== Protein content of a human pancreatic ductal adenocarcinoma cell line transfected with control siRNA [1-239 of 1438] ==

Cells of a human pancreatic ductal adenocarcinoma line were transfected with a non-targeting control siRNA and their whole-cell proteome was measured by label-free mass spectrometry. This is the reference condition for a study that knocked down PIWIL1, a Piwi-family Argonaute protein that binds piRNAs and is best known for silencing transposons in the germline but is also expressed in some cancers. The specific cell line is not named.

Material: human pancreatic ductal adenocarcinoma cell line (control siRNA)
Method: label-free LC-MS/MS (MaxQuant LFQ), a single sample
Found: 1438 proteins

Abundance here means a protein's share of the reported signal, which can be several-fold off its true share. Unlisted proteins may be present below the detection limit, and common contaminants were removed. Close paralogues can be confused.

ACTG1 (Actin, cytoplasmic 2) [P63261]: 54000 ppm
PKM2 (Pyruvate kinase) [Q504U3]: 38000 ppm
KRT19 (Keratin, type I cytoskeletal 19) [P08727]: 30000 ppm
KRT7 (Keratin, type II cytoskeletal 7) [P08729]: 23000 ppm
EEF1A1/EEF1A1P5 (Elongation factor 1-alpha 1) [P68104]: 19000 ppm
ANXA2/ANXA2P2 (Annexin A2) [P07355]: 18000 ppm
H2BC12/H2BC12L (Histone H2B type 1-K) [O60814]: 17000 ppm
HSP90AB1 (Heat shock protein HSP 90-beta) [P08238]: 17000 ppm
GAPDH (Glyceraldehyde-3-phosphate dehydrogenase) [P04406]: 16000 ppm
ENO1 (Alpha-enolase) [P06733]: 15000 ppm
ALDOA (Fructose-bisphosphate aldolase A) [P04075]: 15000 ppm
H4C1 (Histone H4) [P62805]: 15000 ppm
HSPA8 (Heat shock cognate 71 kDa protein) [P11142]: 14000 ppm
FLNA (Filamin-A) [P21333]: 13000 ppm
PLEC (Plectin) [Q15149]: 11000 ppm
TUBA1B/TUBA1A/TUBA1C (Tubulin alpha-1B chain) [P68363]: 9300 ppm
PGK1 (Phosphoglycerate kinase 1) [P00558]: 9000 ppm
MYH9 (Myosin-9) [P35579]: 8600 ppm
TPI1 (Triosephosphate isomerase) [P60174]: 8300 ppm
H2AC1/H2AC4/H2AC11/… (Histone H2A type 1-A) [Q96QV6]: 8200 ppm
ACTN4 (Alpha-actinin-4) [O43707]: 7700 ppm
KRT18 (Keratin, type I cytoskeletal 18) [P05783]: 7300 ppm
PDIA3 (Protein disulfide-isomerase A3) [P30101]: 7300 ppm
S100A2 (Protein S100-A2) [P29034]: 7100 ppm
KRT8 (Keratin, type II cytoskeletal 8) [P05787]: 7000 ppm
LMNA (Prelamin-A/C) [P02545]: 6900 ppm
YWHAZ (14-3-3 protein zeta/delta) [P63104]: 6700 ppm
PRDX1 (Peroxiredoxin-1) [Q06830]: 6600 ppm
ANXA1 (Annexin A1) [P04083]: 6600 ppm
EEF2 (Elongation factor 2) [P13639]: 6300 ppm
FLNB (Filamin-B) [O75369]: 6100 ppm
AHNAK (Neuroblast differentiation-associated protein AHNAK) [Q09666]: 6100 ppm
HSPA5 (Endoplasmic reticulum chaperone BiP) [P11021]: 5800 ppm
HSPD1 (60 kDa heat shock protein, mitochondrial) [P10809]: 5600 ppm
CSE1L (Exportin-2) [P55060]: 5500 ppm
TUBB4B (Tubulin beta-4B chain) [P68371]: 5500 ppm
UBC (Polyubiquitin-C) [P0CG48]: 5400 ppm
PFN1 (Profilin-1) [P07737]: 5100 ppm
PPIA (Peptidyl-prolyl cis-trans isomerase A) [P62937]: 5000 ppm
YWHAE (14-3-3 protein epsilon) [P62258]: 4900 ppm
SFN (14-3-3 protein sigma) [P31947]: 4800 ppm
LDHA (L-lactate dehydrogenase A chain) [P00338]: 4700 ppm
HSPA9 (Stress-70 protein, mitochondrial) [P38646]: 4500 ppm
NPM1 (Nucleophosmin) [P06748]: 4300 ppm
HSP90AA1 (Heat shock protein HSP 90-alpha) [P07900]: 4100 ppm
CFL1 (Cofilin-1) [P23528]: 4000 ppm
HSPB1 (Heat shock protein beta-1) [P04792]: 3900 ppm
HSPA1A/HSPA1B (Heat shock 70 kDa protein 1A) [P0DMV8]: 3800 ppm
H1-3/H1-4 (Histone H1.3) [P16402]: 3700 ppm
S100A6 (Protein S100-A6) [P06703]: 3600 ppm
ISG15 (Ubiquitin-like protein ISG15) [P05161]: 3600 ppm
PDIA4 (Protein disulfide-isomerase A4) [P13667]: 3500 ppm
TKT (Transketolase) [P29401]: 3500 ppm
LDHB (L-lactate dehydrogenase B chain) [P07195]: 3500 ppm
GSTP1 (Glutathione S-transferase P) [P09211]: 3400 ppm
VCP (Transitional endoplasmic reticulum ATPase) [P55072]: 3400 ppm
H3-7 (Histone H3-7) [Q5TEC6]: 3300 ppm
NCL (Nucleolin) [P19338]: 3300 ppm
HSP90B1 (Endoplasmin) [P14625]: 3200 ppm
SLC25A5/SLC25A4 (ADP/ATP translocase 2) [P05141]: 3200 ppm
HNRNPK (Heterogeneous nuclear ribonucleoprotein K) [P61978]: 3200 ppm
HNRNPA2B1 (Heterogeneous nuclear ribonucleoproteins A2/B1) [P22626]: 3200 ppm
MDH2 (Malate dehydrogenase, mitochondrial) [P40926]: 3200 ppm
PPIB (Peptidyl-prolyl cis-trans isomerase B) [P23284]: 3100 ppm
MSN (Moesin) [P26038]: 3000 ppm
PGAM1 (Phosphoglycerate mutase 1) [P18669]: 2900 ppm
ANXA5 (Annexin A5) [P08758]: 2900 ppm
TXN (Thioredoxin) [P10599]: 2700 ppm
ATP5F1B (ATP synthase F(1) complex subunit beta, mitochondrial) [P06576]: 2700 ppm
S100A11 (Protein S100-A11) [P31949]: 2700 ppm
CCT8 (T-complex protein 1 subunit theta) [P50990]: 2700 ppm
ATP1A1 (Sodium/potassium-transporting ATPase subunit alpha-1) [P05023]: 2600 ppm
STAT1 (Signal transducer and activator of transcription 1-alpha/beta) [P42224]: 2600 ppm
CAP1 (Adenylyl cyclase-associated protein 1) [Q01518]: 2600 ppm
RAN (GTP-binding nuclear protein Ran) [P62826]: 2500 ppm
RPLP0/RPLP0P6 (Large ribosomal subunit protein uL10) [P05388]: 2300 ppm
ALDH1A3 (Retinaldehyde dehydrogenase 3) [P47895]: 2300 ppm
HNRNPM (Heterogeneous nuclear ribonucleoprotein M) [P52272]: 2200 ppm
EEF1D (Elongation factor 1-delta) [P29692]: 2200 ppm
FSCN1 (Fascin) [Q16658]: 2200 ppm
ATP5F1A (ATP synthase F(1) complex subunit alpha, mitochondrial) [P25705]: 2100 ppm
FASN (Fatty acid synthase) [P49327]: 2100 ppm
P4HB (Protein disulfide-isomerase) [P07237]: 2100 ppm
CCT2 (T-complex protein 1 subunit beta) [P78371]: 2000 ppm
EZR (Ezrin) [P15311]: 2000 ppm
GPI (Glucose-6-phosphate isomerase) [P06744]: 2000 ppm
SERPINH1 (Serpin H1) [P50454]: 2000 ppm
CANX (Calnexin) [P27824]: 1900 ppm
IQGAP1 (Ras GTPase-activating-like protein IQGAP1) [P46940]: 1900 ppm
YWHAB (14-3-3 protein beta/alpha) [P31946]: 1800 ppm
RRBP1 (Ribosome-binding protein 1) [Q9P2E9]: 1800 ppm
TAGLN2 (Transgelin-2) [P37802]: 1800 ppm
RPL4 (Large ribosomal subunit protein uL4) [P36578]: 1800 ppm
TUBB (Tubulin beta chain) [P07437]: 1800 ppm
VCL (Vinculin) [P18206]: 1800 ppm
PARK7 (Parkinson disease protein 7) [Q99497]: 1800 ppm
NME2/NME2P1 (Nucleoside diphosphate kinase B) [P22392]: 1800 ppm
CALR (Calreticulin) [P27797]: 1800 ppm
PCNA (Proliferating cell nuclear antigen) [P12004]: 1800 ppm
STIP1 (Stress-induced-phosphoprotein 1) [P31948]: 1800 ppm
HSPE1 (10 kDa heat shock protein, mitochondrial) [P61604]: 1700 ppm
DSP (Desmoplakin) [P15924]: 1700 ppm
DKFZp686J1372 (Epididymis luminal protein 189) [Q5HYB6]: 1700 ppm
H1-5 (Histone H1.5) [P16401]: 1700 ppm
EIF4A1 (Eukaryotic initiation factor 4A-I) [P60842]: 1700 ppm
HNRNPC (Heterogeneous nuclear ribonucleoproteins C1/C2) [P07910]: 1700 ppm
PLS3 (Plastin-3) [P13797]: 1600 ppm
RPS12 (Small ribosomal subunit protein eS12) [P25398]: 1600 ppm
CLTC (Clathrin heavy chain 1) [Q00610]: 1600 ppm
HNRNPD (Heterogeneous nuclear ribonucleoprotein D0) [Q14103]: 1600 ppm
IFIT1 (Antiviral innate immune response effector IFIT1) [P09914]: 1600 ppm
AHCY (Adenosylhomocysteinase) [P23526]: 1500 ppm
G6PD (Glucose-6-phosphate 1-dehydrogenase) [P11413]: 1500 ppm
CCT7 (T-complex protein 1 subunit eta) [Q99832]: 1500 ppm
PA2G4 (Proliferation-associated protein 2G4) [Q9UQ80]: 1500 ppm
LGALS1 (Galectin-1) [P09382]: 1500 ppm
RPL7A (Large ribosomal subunit protein eL8) [P62424]: 1500 ppm
EEF1G (Elongation factor 1-gamma) [P26641]: 1500 ppm
CCT3 (T-complex protein 1 subunit gamma) [P49368]: 1500 ppm
RPS19 (Small ribosomal subunit protein eS19) [P39019]: 1500 ppm
IFIT3 (Interferon-induced protein with tetratricopeptide repeats 3) [O14879]: 1500 ppm
CLIC1 (Chloride intracellular channel protein 1) [O00299]: 1500 ppm
RPSA (Small ribosomal subunit protein uS2) [P08865]: 1500 ppm
PTBP1 (Polypyrimidine tract-binding protein 1) [P26599]: 1500 ppm
RPS3 (Small ribosomal subunit protein uS3) [P23396]: 1500 ppm
WARS1 (Tryptophan--tRNA ligase, cytoplasmic) [P23381]: 1400 ppm
RPLP2 (Large ribosomal subunit protein P2) [P05387]: 1400 ppm
CTNNA1 (Catenin alpha-1) [P35221]: 1400 ppm
HNRNPU (Heterogeneous nuclear ribonucleoprotein U) [Q00839]: 1400 ppm
RPL18 (Large ribosomal subunit protein eL18) [Q07020]: 1400 ppm
UBA1 (Ubiquitin-like modifier-activating enzyme 1) [P22314]: 1400 ppm
CCT4 (T-complex protein 1 subunit delta) [P50991]: 1400 ppm
TYMP (Thymidine phosphorylase) [P19971]: 1300 ppm
EIF5A/EIF5AL1/EIF5A2 (Eukaryotic translation initiation factor 5A-1) [P63241]: 1300 ppm
PCBP1 (Poly(rC)-binding protein 1) [Q15365]: 1300 ppm
RPL12 (Large ribosomal subunit protein uL11) [P30050]: 1300 ppm
NAMPT (Nicotinamide phosphoribosyltransferase) [P43490]: 1300 ppm
CAPN1 (Calpain-1 catalytic subunit) [P07384]: 1300 ppm
YWHAG (14-3-3 protein gamma) [P61981]: 1300 ppm
HSPA4 (Heat shock 70 kDa protein 4) [P34932]: 1300 ppm
TGM2 (Protein-glutamine gamma-glutamyltransferase 2) [P21980]: 1200 ppm
H1-0 (Histone H1.0) [P07305]: 1200 ppm
VDAC1 (Non-selective voltage-gated ion channel VDAC1) [P21796]: 1200 ppm
EFHD2 (EF-hand domain-containing protein D2) [Q96C19]: 1200 ppm
PSME1 (Proteasome activator complex subunit 1) [Q06323]: 1200 ppm
TRMT112 (Multifunctional methyltransferase subunit TRM112-like protein) [Q9UI30]: 1200 ppm
RPL10/RPL10L (Large ribosomal subunit protein uL16) [P27635]: 1200 ppm
RPN1 (Dolichyl-diphosphooligosaccharide--protein glycosyltransferase subunit 1) [P04843]: 1200 ppm
ALDH3A1 (Aldehyde dehydrogenase, dimeric NADP-preferring) [P30838]: 1200 ppm
GDI2 (Rab GDP dissociation inhibitor beta) [P50395]: 1200 ppm
CCT6A (T-complex protein 1 subunit zeta) [P40227]: 1200 ppm
RPL7 (Large ribosomal subunit protein uL30) [P18124]: 1200 ppm
SETSIP (Protein SETSIP) [P0DME0]: 1200 ppm
ACTN1 (Alpha-actinin-1) [P12814]: 1100 ppm
MYOF (Myoferlin) [Q9NZM1]: 1100 ppm
TCP1 (T-complex protein 1 subunit alpha) [P17987]: 1100 ppm
RPS18 (Small ribosomal subunit protein uS13) [P62269]: 1100 ppm
SFPQ (Splicing factor, proline- and glutamine-rich) [P23246]: 1100 ppm
MTHFD1 (C-1-tetrahydrofolate synthase, cytoplasmic) [P11586]: 1100 ppm
HNRNPH1 (Heterogeneous nuclear ribonucleoprotein H) [P31943]: 1100 ppm
CCT5 (T-complex protein 1 subunit epsilon) [P48643]: 1000 ppm
DYNC1H1 (Cytoplasmic dynein 1 heavy chain 1) [Q14204]: 1000 ppm
ANXA8 (Annexin A8) [P13928]: 1000 ppm
RPS9 (Small ribosomal subunit protein uS4) [P46781]: 1000 ppm
RPS3A (Small ribosomal subunit protein eS1) [P61247]: 1000 ppm
RPL23 (Large ribosomal subunit protein uL14) [P62829]: 1000 ppm
MYL6 (Myosin light polypeptide 6) [P60660]: 980 ppm
RPS4X (Small ribosomal subunit protein eS4, X isoform) [P62701]: 980 ppm
EIF4G1 (Eukaryotic translation initiation factor 4 gamma 1) [Q04637]: 970 ppm
HNRNPA1/HNRNPA1L2 (Heterogeneous nuclear ribonucleoprotein A1) [P09651]: 960 ppm
JUP (Junction plakoglobin) [P14923]: 950 ppm
RPS2 (Small ribosomal subunit protein uS5) [P15880]: 950 ppm
TLN1 (Talin-1) [Q9Y490]: 950 ppm
RPL6 (Large ribosomal subunit protein eL6) [Q02878]: 930 ppm
IFITM2/IFITM1 (Interferon-induced transmembrane protein 2) [Q01629]: 930 ppm
RTN4 (Reticulon-4) [Q9NQC3]: 930 ppm
LRPPRC (Leucine-rich PPR motif-containing protein, mitochondrial) [P42704]: 910 ppm
CTSD (Cathepsin D) [P07339]: 910 ppm
RPL8 (Large ribosomal subunit protein uL2) [P62917]: 910 ppm
PRDX6 (Peroxiredoxin-6) [P30041]: 910 ppm
PRDX5 (Peroxiredoxin-5, mitochondrial) [P30044]: 910 ppm
MATR3 (Matrin-3) [P43243]: 900 ppm
TALDO1 (Transaldolase) [P37837]: 900 ppm
RPL15 (Large ribosomal subunit protein eL15) [P61313]: 900 ppm
HMGB1/HMGB1P1 (High mobility group protein B1) [P09429]: 900 ppm
RAC1/RAC3 (Ras-related C3 botulinum toxin substrate 1) [P63000]: 890 ppm
HMGA1 (High mobility group protein HMG-I/HMG-Y) [P17096]: 880 ppm
TUFM (Elongation factor Tu, mitochondrial) [P49411]: 870 ppm
SERPINB5 (Serpin B5) [P36952]: 860 ppm
OAT (Ornithine aminotransferase, mitochondrial) [P04181]: 850 ppm
HYOU1 (Hypoxia up-regulated protein 1) [Q9Y4L1]: 850 ppm
ILF3 (Interleukin enhancer-binding factor 3) [Q12906]: 850 ppm
PRKCSH (Glucosidase 2 subunit beta) [P14314]: 850 ppm
B2M (Beta-2-microglobulin) [P61769]: 840 ppm
ATP2A2 (Sarcoplasmic/endoplasmic reticulum calcium ATPase 2) [P16615]: 840 ppm
RPS25 (Small ribosomal subunit protein eS25) [P62851]: 840 ppm
NONO (Non-POU domain-containing octamer-binding protein) [Q15233]: 840 ppm
RPL3 (Large ribosomal subunit protein uL3) [P39023]: 830 ppm
SPTAN1 (Spectrin alpha chain, non-erythrocytic 1) [Q13813]: 830 ppm
SPTBN1 (Spectrin beta chain, non-erythrocytic 1) [Q01082]: 830 ppm
RPL5 (Large ribosomal subunit protein uL18) [P46777]: 820 ppm
RPL13 (Large ribosomal subunit protein eL13) [P26373]: 820 ppm
LMNB1 (Lamin-B1) [P20700]: 820 ppm
PSME2 (Proteasome activator complex subunit 2) [Q9UL46]: 810 ppm
LCP1 (Plastin-2) [P13796]: 810 ppm
DHX9 (ATP-dependent RNA helicase A) [Q08211]: 810 ppm
RPL11 (Large ribosomal subunit protein uL5) [P62913]: 810 ppm
TRIM28 (Transcription intermediary factor 1-beta) [Q13263]: 800 ppm
RAB7A (Ras-related protein Rab-7a) [P51149]: 800 ppm
PABPC1 (Polyadenylate-binding protein 1) [P11940]: 800 ppm
PCBP2 (Poly(rC)-binding protein 2) [Q15366]: 800 ppm
RPS14 (Small ribosomal subunit protein uS11) [P62263]: 790 ppm
ETFA (Electron transfer flavoprotein subunit alpha, mitochondrial) [P13804]: 790 ppm
CAV1 (Caveolin-1) [Q03135]: 790 ppm
EIF6 (Eukaryotic translation initiation factor 6) [P56537]: 770 ppm
CAPN2 (Calpain-2 catalytic subunit) [P17655]: 760 ppm
ARF3/ARF1 (ADP-ribosylation factor 3) [P61204]: 750 ppm
RPS11 (Small ribosomal subunit protein uS17) [P62280]: 750 ppm
SYNCRIP (Heterogeneous nuclear ribonucleoprotein Q) [O60506]: 740 ppm
SQSTM1 (Sequestosome-1) [Q13501]: 740 ppm
EEF1B2 (Elongation factor 1-beta) [P24534]: 740 ppm
DDX5 (Probable ATP-dependent RNA helicase DDX5) [P17844]: 740 ppm
GANAB (Neutral alpha-glucosidase AB) [Q14697]: 740 ppm
RPL18A (Large ribosomal subunit protein eL20) [Q02543]: 730 ppm
MDH1 (Malate dehydrogenase, cytoplasmic) [P40925]: 730 ppm
PHB1 (Prohibitin 1) [P35232]: 730 ppm
PRKDC (DNA-dependent protein kinase catalytic subunit) [P78527]: 730 ppm
YBX1 (Y-box-binding protein 1) [P67809]: 730 ppm
TARS1 (Threonine--tRNA ligase 1, cytoplasmic) [P26639]: 720 ppm
RPS6 (Small ribosomal subunit protein eS6) [P62753]: 720 ppm
FUBP1 (Far upstream element-binding protein 1) [Q96AE4]: 720 ppm
S100P (Protein S100-P) [P25815]: 710 ppm
LAP3 (Cytosol aminopeptidase) [P28838]: 710 ppm
CTTN (Src substrate cortactin) [Q14247]: 700 ppm
ARHGDIA (Rho GDP-dissociation inhibitor 1) [P52565]: 700 ppm
SERPINB1 (Leukocyte elastase inhibitor) [P30740]: 690 ppm
ITGB4 (Integrin beta-4) [P16144]: 690 ppm
FABP5 (Fatty acid-binding protein 5) [Q01469]: 690 ppm
B4DE59 (cDNA FLJ60424, highly similar to Junction plakoglobin): 670 ppm

Ductal epithelial keratins (KRT19, KRT7, KRT18, KRT8) rank near the top alongside glycolytic enzymes such as pyruvate kinase, GAPDH, enolase and aldolase, which are highly abundant in most cultured cells. The interferon-stimulated protein ISG15 is also among the more abundant proteins, suggesting an active interferon response in these cells, possibly heightened by siRNA transfection.